# Uncharacterized protein At3g49140 (At3g49140), Arabidopsis thaliana

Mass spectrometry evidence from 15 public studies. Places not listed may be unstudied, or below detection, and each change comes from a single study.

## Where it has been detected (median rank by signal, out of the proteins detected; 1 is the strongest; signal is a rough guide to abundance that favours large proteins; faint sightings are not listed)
whole plant; rank 2600 of 4800 (4 studies, 2200 to 3000)
seedling; rank 3000 of 5800 (7 studies, 2600 to 3700)

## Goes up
pNHP1 line vs wild type — leaves of 28-day-old Arabidopsis thaliana plants — 2.4-fold (n=3)
pNHP2 line vs wild type — leaves of 28-day-old Arabidopsis thaliana plants — 2.5-fold (n=3)
24 h white light vs 0 h (etiolated) — whole seedlings of Arabidopsis thaliana Col-0 grown 3 days in the dark — 3.6-fold (n=3)
72 h white light vs 0 h (etiolated) — whole seedlings of Arabidopsis thaliana Col-0 grown 3 days in the dark — 4.1-fold (n=3)
96 h white light vs 0 h (etiolated) — whole seedlings of Arabidopsis thaliana Col-0 grown 3 days in the dark — 3-fold (n=3)

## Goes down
carbon starvation vs control with carbon — Arabidopsis thaliana Col-0 plants — 2.7-fold (n=4)
nitrogen starvation vs control with nitrogen — Arabidopsis thaliana Col-0 plants — 2.7-fold (n=4)
carbon starvation vs control with carbon, in atg5 knockout — Arabidopsis thaliana plants — 11-fold (n=4)
nitrogen starvation vs control with nitrogen, in atg5 knockout — Arabidopsis thaliana plants — 3.7-fold (n=4); this study has 3 more such comparisons

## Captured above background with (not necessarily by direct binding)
ACINUS-TurboID vs TurboID-YFP control — streptavidin pull-downs from 10-day-old Arabidopsis thaliana seedlings — 3.2-fold (n=3)
RSB-TurboID pull-down vs YFP-TurboID control — streptavidin pull-downs from biotin-treated Arabidopsis thaliana seedlings expressing TurboID fusions — quantified only in RSB-TD (n=3)